**Homo sapiens THEMIS2 Protein THEMIS2**

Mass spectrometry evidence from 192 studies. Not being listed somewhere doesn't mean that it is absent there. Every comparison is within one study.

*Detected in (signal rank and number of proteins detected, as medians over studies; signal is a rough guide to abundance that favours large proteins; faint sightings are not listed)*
• soleus muscle: no. 350 of 5800 (1 study)
• sputum: no. 450 of 2600 (1 study)
• monocytes (Homo sapiens with Zika virus): no. 520 of 2800 (1 study)
• macrophages: no. 640 of 3600 (2 studies, 510 to 760)
• mature monocyte-derived dendritic cells (Homo sapiens with human herpesvirus 2): no. 660 of 3800 (1 study)
• monocytes: no. 660 of 2900 (4 studies, 500 to 1100)
• monocyte-derived mature dendritic cells (Homo sapiens with Human alphaherpesvirus 2): no. 820 of 3900 (1 study)
• blood neutrophils: no. 840 of 3900 (8 studies, middle half 800 to 950)
• neutrophils: no. 810 of 3200 (3 studies, 630 to 1200)
• monocyte-derived mature dendritic cells: no. 900 of 3900 (1 study)
• mature monocyte-derived dendritic cells: no. 950 of 3800 (1 study)
• low-density neutrophils: no. 880 of 3200 (1 study)
• NB4 cells: no. 970 of 3800 (1 study)
• NCI-H929 cells: no. 1500 of 8500 (1 study)
• intermediate monocytes: no. 1100 of 4100 (1 study)
• monocyte-derived mature dendritic cells (Homo sapiens with Human alphaherpesvirus 1): no. 1100 of 3900 (1 study)
• mature monocyte-derived dendritic cells (Homo sapiens with human herpesvirus 1): no. 1100 of 3800 (1 study)
• monocyte-derived macrophages: no. 1300 of 3900 (8 studies, middle half 1100 to 1500)
• HMy2.C1R cells: no. 1800 of 7700 (1 study)
• iPSC-derived macrophages: no. 1600 of 5300 (3 studies, 1200 to 1800)
• lymphoblastoid cells: no. 1400 of 3600 (2 studies, 1300 to 1400)
• pleura: no. 1700 of 5500 (1 study)
• peripheral blood mononuclear cells: no. 1900 of 6100 (4 studies, 1800 to 2600)
• RC-K8 cells: no. 2200 of 7800 (1 study)
• CD4+CCR6+ T cells: no. 1800 of 5000 (1 study)
• AML blasts: no. 1900 of 5800 (2 studies, 1700 to 2100)
• mobilized peripheral blood CD34+ cells: no. 2300 of 8300 (1 study)
• memory T cells: no. 1900 of 5500 (1 study)
• microglia: no. 2400 of 7200 (1 study)
• gingival crevicular fluid (Homo sapiens with microbial community): no. 1400 of 2500 (1 study)
• vertebra: no. 2200 of 5700 (1 study)
• hematopoietic stem cells: no. 1700 of 3500 (1 study)
• OCI-Ly1 cells: no. 2700 of 7900 (1 study)
• pelvis: no. 2200 of 5400 (1 study)
• tonsil: no. 2200 of 5000 (1 study)
• circulating osteoprogenitor cells: no. 1700 of 2900 (1 study)
• MUTZ-3 cells: no. 2000 of 4200 (1 study)
• CD34+ hematopoietic stem/progenitor cells: no. 2600 of 7000 (1 study)
• conventional CD4+ T cells: no. 1800 of 3000 (1 study)
• peripheral blood leukemia cells: no. 2500 of 5600 (3 studies, 2200 to 3800)
• sonicate fluid: no. 1700 of 2700 (1 study)
• THP-1 macrophages (Homo sapiens with Vaccinia virus): no. 2800 of 7200 (1 study)
• U937 cells: no. 2700 of 6400 (3 studies, 2300 to 3200)
• naive T cells: no. 2500 of 5400 (1 study)
• spleen: no. 2000 of 3200 (1 study)
• peripheral blood AML blasts: no. 2600 of 5500 (1 study)
• SD-1 cells: no. 2600 of 5700 (1 study)
• skull: no. 2300 of 4200 (2 studies, 2200 to 2300)
• colon: no. 2400 of 4600 (2 studies, 1800 to 3000)
• leukemic stem/progenitor cells: no. 3100 of 7800 (1 study)
• regulatory T cells: no. 2000 of 3100 (1 study)
• SKM-1 cells: no. 2800 of 6000 (1 study)
• Burkitt lymphoma tumor: no. 2500 of 4900 (1 study)
• lung: no. 2800 of 5800 (5 studies, 680 to 3600)
• vertebra bone marrow: no. 2700 of 5400 (1 study)
• RPMI 8226 cells: no. 2600 of 4900 (1 study)
• THP-1 macrophages: no. 2700 of 5200 (6 studies, 1400 to 3500)
• OCI-AML2 cells: no. 3000 of 6100 (1 study)
• JJN-3 cells: no. 3500 of 8400 (1 study)
• liver metastasis: no. 3300 of 7000 (1 study)
• iPSC-derived microglia: no. 3200 of 6700 (2 studies, 2500 to 3900)
• T cells: no. 2900 of 5100 (3 studies, 2200 to 3000)
• THP-1 cells: no. 3200 of 6100 (5 studies, 2000 to 4700)
• pelvis bone marrow: no. 3000 of 5500 (1 study)
• Kasumi-1 cells: no. 2900 of 5000 (2 studies, 2400 to 3500)
• skin: no. 2900 of 4700 (1 study)
• SK-MEL-239 cells: no. 2900 of 4700 (1 study)
• PLB-985 cells: no. 3200 of 5900 (1 study)
• bone marrow plasma cells: no. 3200 of 5900 (1 study)
• oral squamous cell carcinoma: no. 2800 of 4600 (1 study)
• AML cells: no. 3200 of 5800 (2 studies, 2700 to 3700)
• pancreatic tumor: no. 3800 of 8200 (2 studies, 3200 to 4500)
• melanoma: no. 3300 of 6100 (2 studies, 3200 to 3500)
• KMS-34 cells: no. 3000 of 4700 (1 study)
• mesenchymal stem cells: no. 3600 of 6800 (1 study)
• ovarian carcinoma: no. 2900 of 4400 (1 study)
• SIG-M5 cells: no. 3400 of 5800 (1 study)
• acute myeloid leukemia cells: no. 2900 of 4300 (1 study)
• lung tumor: no. 3400 of 5900 (2 studies, 2700 to 4200)
• T2 cells: no. 3100 of 4700 (1 study)
• carotid atherosclerotic plaque: no. 3000 of 4400 (1 study)
• skull bone marrow: no. 3000 of 4300 (1 study)
• OVSAHO cells: no. 3300 of 5000 (1 study)
• bronchial epithelial cells (Homo sapiens with Severe acute respiratory syndrome coronavirus 2): no. 3500 of 5400 (1 study)
• bronchial epithelial cells (Homo sapiens with Severe acute respiratory syndrome-related coronavirus): no. 3500 of 5400 (1 study)
• breast: no. 3700 of 5900 (1 study)
• CD8+ CAR-T cells: no. 3900 of 6400 (1 study)
• adrenal gland: no. 3900 of 6300 (1 study)
• head and neck squamous cell carcinoma tumor: no. 4700 of 9200 (1 study)
• U1 cells (Homo sapiens with Human immunodeficiency virus 1): no. 4000 of 6400 (1 study)
• SET-2 cells: no. 3900 of 5900 (1 study)
• bronchial epithelial cells: no. 3800 of 5500 (1 study)
• ovarian tumor: no. 4400 of 7300 (3 studies, 3200 to 5700)
• Ramos cells: no. 4200 of 6600 (1 study)
• HMC3 cells: no. 4700 of 8200 (1 study)
• K562 cells: no. 4500 of 7100 (8 studies, middle half 3300 to 4900)
• trophectoderm-like cells: no. 5100 of 8600 (1 study)
• U-87 MG cells: no. 5000 of 7900 (2 studies, 4800 to 5200)
• HEK293T cells: no. 5100 of 8100 (1 study)
• colorectal tumor: no. 5700 of 10000 (1 study)
• glioblastoma: no. 5200 of 8300 (2 studies, 3600 to 6900)
• MV4-11 cells: no. 5300 of 8100 (2 studies, 4700 to 5900)
• embryonic stem cells: no. 5800 of 9300 (2 studies, 5500 to 6100)
• foreskin fibroblasts: no. 5900 of 9000 (1 study)
• cultured cancer cells: no. 5700 of 8300 (1 study)
• induced pluripotent stem cells: no. 6300 of 9600 (3 studies, 3600 to 6600)
• embryoid bodies: no. 6600 of 9500 (1 study)
• HCT116 cells: no. 7300 of 11000 (1 study)
• SK-MEL-28 cells: no. 7500 of 11000 (1 study)

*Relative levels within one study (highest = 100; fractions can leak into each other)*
• haematopoietic and lymphoid cancer cell lines 100, thyroid cancer cells 70, skin cancer cell lines 43, soft tissue cancer cell lines 42, down to pancreas cancer cell lines 21
• HCC70 cells 100, BT-549 cells 74, HCC1569 cells 56, HCC1937 cells 38, down to MCF7 cells 27
• SUM149PT cells 100, MDA-MB-157 cells 74, HCC1143 cells 60, HCC38 cells 41, down to MCF7 cells 29
• HCC1599 cells 100, BT-549 cells 27, MDA-MB-231 cells 24, HCC1937 cells 23, down to MDA-MB-453 cells 14
• Kupffer cells 100, liver sinusoidal endothelial cells 1
• SD-1 cells 100, SKM-1 cells 96, OCI-AML2 cells 79, PLB-985 cells 63, down to HL-60 cells 4
• CCRF-SB cells 100, COG-LL-356h cells 81, COG-LL-355h cells 63, Kasumi-10 cells 46, down to Jurkat cells 7
• NOMO-1 cells 100, MOLM-16 cells 40, K562 cells 18

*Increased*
• human A375 melanoma cells; riboflavin-deficient vs 1 µM riboflavin medium, 144 h: 1.5-fold (n=5)
• human A431 epidermoid carcinoma cells; gefitinib (48 h) vs untreated, both with control siRNA: 1.4-fold (n=3)
• human A431 epidermoid carcinoma cells; gefitinib (48 h) vs untreated, both with BCL6 siRNA: 1.5-fold (n=3)
• human A549 lung epithelial cells carrying an ISG15-promoter Renilla reporter (AIR cells); wild-type IFN-beta 10x vs mock: quantified only in WT IFNb 10x (n=3)
• human A549 lung epithelial cells carrying an ISG15-promoter Renilla reporter (AIR cells); IFN-beta deltaS13 1x vs mock: quantified only in dS13 IFNb 1x (n=3)
• human A549 lung epithelial cells carrying an ISG15-promoter Renilla reporter (AIR cells); IFN-beta deltaS13 10x vs mock: quantified only in dS13 IFNb 10x (n=3)
• human acute myeloid leukaemia cells; TGS1 knockdown vs control shRNA: 2-fold (n=3)
• human Calu-3 lung adenocarcinoma cells; ancestral SARS-CoV-2 (3 days) vs UV-inactivated ancestral virus: 1.9-fold (n=3)
• human Calu-3 lung adenocarcinoma cells; ancestral SARS-CoV-2 (3 days) vs not infected: 1.9-fold (n=3)
• human Calu-3 lung adenocarcinoma cells; alpha variant SARS-CoV-2 (3 days) vs not infected: 1.7-fold (n=3)
• human Calu-3 lung adenocarcinoma cells; ancestral SARS-CoV-2 (7 days) vs UV-inactivated ancestral virus: 1.5-fold (n=3); this study has 2 more such comparisons
• human fibroblast cells; Sendai virus (8 h) vs uninfected: 2-fold (n=2)
• human gingival fibroblasts cultured in vitro; HSV-1 infection 36 h vs 0 h: 2.8-fold (n=3)
• human gingival fibroblasts cultured in vitro; HSV-1 infection 48 h vs 0 h: 3.5-fold (n=3)
• human gingival fibroblasts cultured in vitro; HSV-1 infection 72 h vs 0 h: 3.4-fold (n=3)
• patient-derived GNS166 glioma stem cells cultured as adherent neural stem cell cultures; 5 µM FRB44 vs untreated: 3.2-fold (n=4)
• patient-derived GNS166 glioma stem cells cultured as adherent neural stem cell cultures; 5 µM FRB56 vs untreated: 4.2-fold (n=4)
• CD34-positive hematopoietic stem cells from mobilized peripheral blood of healthy donors, expanded in vitro; 14 days on 2D polystyrene vs day 0: 1.7-fold (n=4)
• CD34-positive hematopoietic stem cells from mobilized peripheral blood of healthy donors, expanded in vitro; 14 days on 3D PDMS scaffolds vs day 0: 1.8-fold (n=4)
• human HL-60 acute myeloid leukemia cells; venetoclax-azacitidine resistant subline vs parental: 2.1-fold (n=4)
• human IMR90 lung fibroblasts; replicative senescence vs proliferative cells: quantified only in Senescent (n=4)
• human iPSC-derived macrophages (KOLF2 line) differentiated in culture; LPS (24 h) vs unstimulated: 1.9-fold (n=3)
• human JeKo-1 mantle cell lymphoma cells with CRISPR activation; CTL019 CAR-T cells (3 days) vs no CAR-T cells, non-targeting control: 1.7-fold (n=3)
• formalin-fixed paraffin-embedded liver tissue from patients with hepatocellular carcinoma; lymphocyte-rich hepatocellular carcinoma vs adjacent normal tissue: 2.1-fold (n=13)
• human MDA-MB-231 breast cancer cells; CD44 siRNA knockdown vs control: 1.3-fold (n=3)
• human MOLM-14 acute myeloid leukemia cells; 100 nM crenolanib vs DMSO control: 2.5-fold (n=3)
• human MOLM-14 acute myeloid leukemia cells; crenolanib plus HPI-1 combination vs DMSO control: 1.6-fold (n=3)
• primary human monocyte-derived macrophages differentiated in vitro from blood CD14+ monocytes; M2c (M-CSF, then IL-10) vs M1 (GM-CSF, then LPS and IFN-γ): 2.1-fold (n=4)
• monocyte-derived myeloid cells from healthy human blood donors; CAF-induced MDSC vs immature dendritic cells: 1.8-fold (n=3)
• human NCI-H1944 lung adenocarcinoma cells; IFN-γ (24 h) vs no IFN-γ, both with negative control siRNA: 2-fold (n=3)
• human NCI-H1944 lung adenocarcinoma cells; IFN-γ (48 h) vs no IFN-γ, both with negative control siRNA: 1.9-fold (n=3)
• human NCI-H1944 lung adenocarcinoma cells; IFN-γ (24 h) vs no IFN-γ, both with PTP4A1 siRNA: 1.8-fold (n=3)
• human NCI-H1944 lung adenocarcinoma cells; IFN-γ (48 h) vs no IFN-γ, both with PTP4A1 siRNA: 1.7-fold (n=3)
• human OCI-AML3 acute myeloid leukemia cells with doxycycline-induced sgRNA expression; ALAS1 sgRNA vs scrambled sgRNA, 6 days after doxycycline: 1.9-fold (n=4)
• human epithelial ovarian cancer cells; re-adherent cells vs spheroids: 1.4-fold (n=3)
• human SEM B-cell acute lymphoblastic leukemia cells carrying an auxin-inducible degron on CTCF; CTCF degradation by IAA (48 h) vs untreated: 1.3-fold (n=3)
• in vitro differentiated human SGBS adipocytes; rosiglitazone vs DMSO (4 days): 1.6-fold (n=4)
• in vitro differentiated human SGBS adipocytes; rosiglitazone vs DMSO (8 days): 1.6-fold (n=3)
• human SK-MEL-2 melanoma cells; CDS2 knockout vs control sgRNA: 2.1-fold (n=4)
• sonicate fluid from arthroplasty components removed at revision surgery from people; periprosthetic joint infection vs non-infectious arthroplasty failure: 3.8-fold (n=24)
• undifferentiated human THP-1 monocytic cells; 20 nm ammonium gold nanoparticles (15 µg/mL, 24 h) vs untreated: 1.5-fold (n=3)
• human THP-1 cells; Semliki Forest virus infection vs mock: 1.6-fold (n=4)
• human THP-1 monocytic cells; 40 nM bis-HTE-dd-cGAMP for 18 h vs untreated: 2.6-fold (n=4)
• PMA-differentiated human THP-1 macrophages; heat-inactivated MVA (12 h) vs mock-infected (12 h): 1.4-fold (n=2)
• PMA-differentiated human THP-1 macrophages vs human THP-1 cells; PMA-differentiated M0 macrophages vs undifferentiated THP-1 monocytes: 6.3-fold (n=3)

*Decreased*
• human ASC/TERT1 adipose-derived mesenchymal stem cells carrying an empty vector; osteogenic induction for 14 days vs growth medium (day 0), mock control cells: 4-fold (n=3)
• embryoid bodies differentiated from human hi12 iPSCs vs human hi12 induced pluripotent stem cells; embryoid bodies vs iPSCs: 1.7-fold (n=3)
• embryoid bodies differentiated from human H9 embryonic stem cells vs human H9 embryonic stem cells; embryoid body differentiation vs undifferentiated stem cells: 1.5-fold (n=3)
• embryoid bodies differentiated from human HS980 embryonic stem cells vs human HS980 embryonic stem cells; embryoid body differentiation vs undifferentiated stem cells: 1.7-fold (n=3)
• human HCC827 lung adenocarcinoma cells; gefitinib-resistant HCC827/GR vs parental HCC827: quantified only in HCC827 parental (n=3)
• human HCT116 cells with auxin-inducible degron-tagged UPF1; auxin-induced UPF1 depletion (18 h) vs DMSO: 1.5-fold (n=5)
• human embryonic stem cell-derived skeletal muscle myotubes (GENEA016 line) differentiated in culture; testosterone, follistatin and myokine cocktail combined vs untreated: 1.6-fold (n=3)
• human hiPSC-derived Ngn2-induced neurons vs human hiPSCs; Ngn2-induced neurons (18 days) vs hiPSCs: 6.4-fold (n=2)
• H9 human embryonic stem cells differentiating into induced neurons by NGN2 induction; day 2 vs day 0 of neuronal differentiation: 1.5-fold (n=2)
• H9 human embryonic stem cells differentiating into induced neurons by NGN2 induction; day 4 vs day 0 of neuronal differentiation: 2.4-fold (n=2)
• H9 human embryonic stem cells differentiating into induced neurons by NGN2 induction; day 6 vs day 0 of neuronal differentiation: 3-fold (n=2)
• H9 human embryonic stem cells differentiating into induced neurons by NGN2 induction; day 8 vs day 0 of neuronal differentiation: 3.1-fold (n=2); this study has 2 more such comparisons
• human iPSC-derived cells carrying doxycycline-inducible NGN2, cultured feeder-free; day 7 of neuronal induction vs undifferentiated iPSCs: quantified only in iPSC (n=3)
• human iPSC-derived cells carrying doxycycline-inducible NGN2, cultured feeder-free; day 14 of neuronal induction vs undifferentiated iPSCs: quantified only in iPSC (n=3)
• human KOLF2.1J iPSCs differentiated into neurons in culture; day 3 of neuronal differentiation vs undifferentiated iPSCs: 2-fold (n=5)
• human KOLF2.1J iPSCs differentiated into neurons in culture; day 7 of neuronal differentiation vs undifferentiated iPSCs: 6-fold (n=5)
• human KOLF2.1J iPSCs differentiated into neurons in culture; day 10 of neuronal differentiation vs undifferentiated iPSCs: 6.5-fold (n=5)
• human KOLF2.1J iPSCs differentiated into neurons in culture; day 14 of neuronal differentiation vs undifferentiated iPSCs: 5.6-fold (n=5)
• human KOLF2.1J iPSCs differentiated into neurons in culture; day 21 of neuronal differentiation vs undifferentiated iPSCs: 6-fold (n=5)
• human K029A melanoma cells; chronic BRAF-inhibitor resistant vs parental, both DMSO-treated: 3.5-fold (n=3)
• human K562 leukemia cells; CDS2 knockout vs control sgRNA: 1.7-fold (n=4)
• monocyte-derived myeloid cells from healthy human blood donors vs monocytes from healthy human blood donors; M2 macrophages vs monocytes: 2.4-fold (n=3)
• human MIA PaCa-2 pancreatic cancer cells; JPH203 vs untreated: 1.4-fold (n=3)
• human OCI-Ly18 diffuse large B cell lymphoma cells; EZH2 inhibitor vs DMSO: 1.8-fold (n=4)
• human OCI-Ly18 diffuse large B cell lymphoma cells; DOT1L inhibitor plus EZH2 inhibitor vs DMSO: 1.7-fold (n=4)
• human pancreatic ductal adenocarcinoma cells; sotorasib (3 days) vs DMSO: 2.1-fold (n=3)
• human pancreatic ductal adenocarcinoma cells; sotorasib (5 days) vs DMSO: 1.8-fold (n=3)
• sputum of people with cystic fibrosis; ELX/TEZ/IVA treatment vs baseline before treatment: 1.7-fold (n=23)
• in vitro stimulated primary human T cells; chronic vs acute stimulation at day 6: 2.4-fold (n=3)
• in vitro stimulated primary human T cells; chronic vs acute stimulation at day 8: 3.7-fold (n=3)
• human naive pluripotent stem cells differentiated in 2D culture toward trophectoderm; 2% DMSO vs N2B27 medium without DMSO: 2-fold

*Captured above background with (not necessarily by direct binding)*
• Strep affinity pull-downs from human HEK293T cells; TwinStrep-AMPK alpha1 pull-down vs vector control pull-down: quantified only in AMPK alpha1 bait (n=3)
• anti-galectin-9 immunoprecipitates from human monocyte-derived dendritic cells vs anti-IgG isotype control immunoprecipitates from human monocyte-derived dendritic cells; galectin-9 IP vs isotype IgG IP: 2.5-fold (n=3)

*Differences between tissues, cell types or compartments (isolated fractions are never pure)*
• archival FFPE triple-negative breast cancer tissue, laser-microdissected cellular neighborhoods; immune-enriched vs tumor-enriched cellular neighborhood: 5.5-fold higher (n=4)
• Homo sapiens CD4+ T cells; nucleus vs cytosol, resting cells: 3.3-fold lower (n=3)
• Homo sapiens CD4+ T cells; membrane/organelle fraction vs cytosol, resting cells: 3-fold lower (n=3)
• Homo sapiens; monocytes vs CD8+ T cells: 6.6-fold higher (n=4)
• Homo sapiens; whole adipose tissue vs stromal vascular fraction: quantified only in Stromal vascular fraction (n=7)

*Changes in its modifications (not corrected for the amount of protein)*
• S567 phosphorylation (Q5TEJ8): human pluripotent stem cells differentiating into cerebral organoids; 4 days vs 0 min of differentiation: 2-fold lower (n=4)
• S567 phosphorylation (Q5TEJ8): human pluripotent stem cells differentiating into cerebral organoids; 8 days vs 0 min of differentiation: 2.3-fold lower (n=4)
• S567 phosphorylation (Q5TEJ8): human SW837 colorectal cancer cells; MRTX1257 (24 h) vs DMSO: 1.6-fold higher (n=4)
• S567 phosphorylation (Q5TEJ8): human SW837 colorectal cancer cells; MRTX1257 (72 h) vs DMSO: 1.9-fold higher (n=4)
• T593 phosphorylation (Q5TEJ8): human BL-2 Burkitt lymphoma cells; 30 min anti-IgM stimulation vs unstimulated, both with DMSO solvent: 3.6-fold higher (n=2)
• Y605 tyrosine phosphorylation (Q5TEJ8): human TMD8 B-cell lymphoma cells expressing analog-sensitive CSK-T266G; 3-IB-PP1 (15 min) vs DMSO: 3.9-fold higher (n=2)